**Targeted metabolite panel of feces from control C57BL/6 mice**

Feces were collected from adult male C57BL/6 mice that served as untreated controls in a colitis study. Their treatment was limited to PBS. Metabolites were extracted and measured with a targeted, derivatization-based liquid chromatography–tandem mass spectrometry panel. The panel covers short-chain and long-chain fatty acids, amino acids, sugars, organic acids, bile acids and acylcarnitines.

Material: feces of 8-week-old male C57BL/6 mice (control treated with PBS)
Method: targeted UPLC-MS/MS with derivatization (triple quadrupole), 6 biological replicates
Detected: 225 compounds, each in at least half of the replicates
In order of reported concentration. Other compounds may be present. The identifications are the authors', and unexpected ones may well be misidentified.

1. Acetic acid
2. Glucose
3. Linoleic acid
4. Propionic acid
5. Xylose
6. Butyric acid
7. Lysine
8. Alanine
9. Pyroglutamic acid
10. Succinic acid
11. Valeric acid
12. N1-Methylnicotinamide
13. Aspartic acid
14. Glutamic acid
15. Oleic acid
16. Phenylacetic acid
17. Malic acid
18. Methylmalonic acid
19. Leucine
20. Serine
21. Proline
22. omega-Muricholic acid
23. Glycine
24. Valine
25. Citrulline
26. N-Acetylglucosamine
27. Adrenic acid
28. Nicotinic acid
29. N-Acetylneuraminic acid
30. Hexose disaccharide
31. Glutamine
32. Isobutyric acid
33. Isoleucine
34. Lactic acid
35. Arachidonic acid
36. Tyrosine
37. Methionine
38. Threonine
39. Phenylalanine
40. DHA
41. Isovaleric acid
42. Rhamnose
43. 2-Methylbutyric acid
44. Fructose
45. beta-Muricholic acid
46. Ribulose
47. Arginine
48. FA 22:5
49. Xylulose
50. Histidine
51. alpha-Linolenic acid
52. Maleic acid
53. Fumaric acid
54. Pyruvic acid
55. Hydroxypropionic acid
56. Palmitoleic acid
57. Dihomo-gamma-linolenic acid
58. N-Acetylserine
59. 2-Aminobutyric acid
60. Citric acid
61. alpha-Muricholic acid
62. 2-Oxoglutaric acid
63. Deoxycholic acid 3-sulfate
64. Ketoleucine
65. 4-Hydroxyphenylacetic acid
66. 5-Aminolevulinic acid
67. Fructose 6-phosphate
68. Glucose 6-phosphate
69. 3-Methyl-2-oxovaleric acid
70. Hyodeoxycholic acid
71. beta-Alanine
72. Glycolic acid
73. 2-Hydroxyglutaric acid
74. Hydrocinnamic acid
75. Pentadecanoic acid
76. Tryptophan
77. 3-Hydroxybutyric acid
78. GABA
79. Sarcosine
80. Protocatechuic acid
81. Ornithine
82. Fucose
83. Glutaconic acid
84. Creatine
85. EPA
86. Indole-3-pyruvic acid
87. 3-Methyl-2-oxobutanoic acid
88. Oxalic acid
89. Docosapentaenoic acid
90. Glycylleucine
91. 12-Ketolithocholic acid
92. Lithocholic acid
93. Azelaic acid
94. Asparagine
95. Imidazolepropionic acid
96. Myristic acid
97. Acetylglycine
98. 2-Phenylpropionic acid
99. Cholic acid
100. 3-Hydroxyphenylacetic acid
101. Aconitic acid
102. Glyceric acid
103. Glyceraldehyde
104. Gluconolactone
105. Hydroxyphenyllactic acid
106. Caprylic acid
107. Glycylproline
108. N-Acetylaspartic acid
109. Glutaric acid
110. Phenylpyruvic acid
111. Lauric acid
112. Suberic acid
113. Hyocholic acid
114. Glutamylalanine
115. 2-Hydroxybutyric acid
116. Carnitine
117. Dimethylglycine
118. Caproic acid
119. 2-Hydroxy-3-methylbutyric acid
120. AMP
121. Crotonic acid
122. FA 17:1
123. Malonic acid
124. gamma-Linolenic acid
125. Pipecolic acid
126. FA 13:0
127. 4-Hydroxyproline
128. 7-Dehydrocholic acid
129. Sebacic acid
130. N-Acetylglutamine
131. Indoleacetic acid
132. N-Acetyltyrosine
133. Methylsuccinic acid
134. 4-Hydroxybenzoic acid
135. Ricinoleic acid
136. Isocaproic acid
137. Isolithocholic acid
138. Methylmalonylcarnitine
139. Hippuric acid
140. Phenyllactic acid
141. Ursodeoxycholic acid
142. FA 19:2
143. Lactulose
144. Citramalic acid
145. Aminocaproic acid
146. N-Acetylhistidine
147. Isocitric acid
148. Indolelactic acid
149. Pimelic acid
150. Homovanillic acid
151. Capric acid
152. Nonanoic acid
153. Tauromuricholic acid
154. Isoallolithocholic acid
155. Norcholic acid
156. Palmitelaidic acid
157. Indole-3-propionic acid
158. 10Z-Nonadecenoic acid
159. Guanidoacetic acid
160. Adipic acid
161. 12-Dehydrocholic acid
162. 4-Aminohippuric acid
163. 3-(3-Hydroxyphenyl)-3-hydroxypropanoic acid
164. 1-Methylhistidine
165. N-Acetyltryptophan
166. CAR 16:0
167. CAR 18:1
168. Taurocholic acid
169. CAR 3:0;DC
170. Melibiose
171. Vanillic acid
172. Glucaric acid
173. Myristoleic acid
174. Benzoic acid
175. Salicyluric acid
176. Indole-3-carboxaldehyde
177. Norursodeoxycholic acid
178. Methylglutaric acid
179. CAR 2:0
180. Picolinic acid
181. Indole-3-carboxylic acid
182. Coumaric acid
183. 4-Hydroxymandelic acid
184. 2-Oxoadipic acid
185. Undecanoic acid
186. 2,2-Dimethylsuccinic acid
187. 3-Hydroxyisovaleric acid
188. 2-Hydroxyisobutyric acid
189. 2,3-Diaminopropionic acid
190. 7-Ketolithocholic acid
191. CAR 18:0
192. Anserine
193. CAR 18:2
194. Mandelic acid
195. Threonic acid
196. Tauro-muricholic acid
197. FA 15:1
198. 4-Methylhexanoic acid
199. Heptanoic acid
200. 9E-Tetradecenoic acid
201. S-Methylcysteine
202. Lithocholic acid 3-sulfate
203. 3-Methyladipic acid
204. Taurohyodeoxycholic acid
205. 2,2-Dimethyladipic acid
206. Taurodeoxycholic acid
207. Thyronine
208. Itaconic acid
209. CAR 14:0
210. Pyrrole-2-carboxylic acid
211. 5Z-Dodecenoic acid
212. Cinnamic acid
213. Citraconic acid
214. Taurochenodeoxycholic acid
215. Glycodeoxycholic acid
216. Phenylacetylglutamine
217. Tauroursodeoxycholic acid
218. Glutarylcarnitine
219. CAR 5:0
220. CAR 3:0
221. CAR 12:0
222. CAR 8:0
223. 3-Hydroxyisovalerylcarnitine
224. 2-Methylbutyrylcarnitine
225. CAR 10:0

Acetic, propionic and butyric acids rank near the top, as expected for feces. These short-chain fatty acids are the main fermentation products of the gut microbiota. Diet-derived glucose, xylose and linoleic acid are also prominent.